# TG 18:3_36:3

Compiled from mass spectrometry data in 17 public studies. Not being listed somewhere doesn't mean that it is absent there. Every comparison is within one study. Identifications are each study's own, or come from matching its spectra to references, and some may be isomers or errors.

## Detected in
blood plasma (Homo sapiens) — 4 studies
liver (Mus musculus) — 2 studies
blood plasma (Mus musculus) — 2 studies
blood serum (Bos taurus) — 1 study
blood serum (Homo sapiens) — 1 study
adipose stem cells (Homo sapiens) — 1 study
umbilical cord blood plasma (Homo sapiens) — 1 study
A549 cells (Homo sapiens) — 1 study
liver tumor (Mus musculus) — 1 study
white adipose tissue (Myotis lucifugus) — 1 study
liver (Rattus norvegicus) — 1 study

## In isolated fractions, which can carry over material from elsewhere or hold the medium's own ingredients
SH-SY5Y cells, endolysosomes (Homo sapiens) — 1 study

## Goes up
plasma of mice bearing A375 human melanoma xenografts; long-chain triglyceride ketogenic diet vs control diet: 3.5× (n=11)
plasma of mice bearing A375 human melanoma xenografts; LCT-MCT ketogenic diet vs control diet: 2.8× (n=10)
plasma of mice bearing WM3000 human melanoma xenografts; long-chain triglyceride ketogenic diet vs control diet: 5.9× (n=12)
plasma of mice bearing WM3000 human melanoma xenografts; LCT-MCT ketogenic diet vs control diet: 5.8× (n=12); this study has 2 more such comparisons
blood plasma of adult male FVB/NJ mice; streptozotocin-induced diabetes (16 weeks) vs non-diabetic vehicle: 4.8× (n=6)
bone marrow-derived macrophages from male C57BL/6J mice; TLR2 ligand (48 h) vs no ligand, both preloaded with acetylated LDL: 1.9× (n=4)
bone marrow-derived macrophages from male C57BL/6J mice; TLR3 ligand (48 h) vs no ligand, both preloaded with acetylated LDL: 7.1× (n=4)
bone marrow-derived macrophages from male C57BL/6J mice; TLR4 ligand (48 h) vs no ligand, both preloaded with acetylated LDL: 28× (n=4)
bone marrow-derived macrophages from male C57BL/6J mice; TLR7 ligand (48 h) vs no ligand, both preloaded with acetylated LDL: 17× (n=4)
bone marrow-derived macrophages from male C57BL/6J mice; TLR9 ligand (48 h) vs no ligand, both preloaded with acetylated LDL: 2.6× (n=4)